## Moxd1 (DBH-like monooxygenase protein 1), Mus musculus [Q9CXI3]

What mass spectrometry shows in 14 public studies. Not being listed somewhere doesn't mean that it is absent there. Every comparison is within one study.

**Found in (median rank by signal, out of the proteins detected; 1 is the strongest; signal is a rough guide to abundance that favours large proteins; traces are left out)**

NCU10K cells | no. 740 of 3600 (1 study)
circle of Willis | no. 830 of 4000 (1 study)
cerebrospinal fluid | no. 1100 of 1900 (1 study)
paw skin | no. 2700 of 6900 (2 studies, 2200 to 3200)
calvarial osteoblasts | no. 2800 of 4800 (1 study)
skin fibroblasts | no. 2900 of 5400 (1 study)
cerebral cortex | no. 4500 of 6800 (2 studies, 3300 to 5800)
striatum | no. 5400 of 8800 (1 study)

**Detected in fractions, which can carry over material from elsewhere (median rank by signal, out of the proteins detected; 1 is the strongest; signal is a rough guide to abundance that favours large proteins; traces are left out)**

keratinocytes, culture medium | no. 65 of 330 (1 study)

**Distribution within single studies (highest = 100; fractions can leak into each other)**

paw skin 100, sciatic nerve 12, dorsal root ganglion 5
fractions of 4T1 cells: small extracellular vesicles 100, motile vesicles 95, large extracellular vesicles 78, 2800 g pellet 73, down to blebbisomes 41

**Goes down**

Tmed6 knockdown vs control [mouse MIN6 pancreatic beta-cells]: 1.9x (n=4)

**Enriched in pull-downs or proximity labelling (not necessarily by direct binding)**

anti-IgLON5 antibody-induced IgLON5 cluster proximity labeling vs control IgG labeling [primary hippocampal neurons from wild-type neonatal mice cultured to DIV12, biotinylated by antibody-guided proximity labeling]: 3.2x (n=4)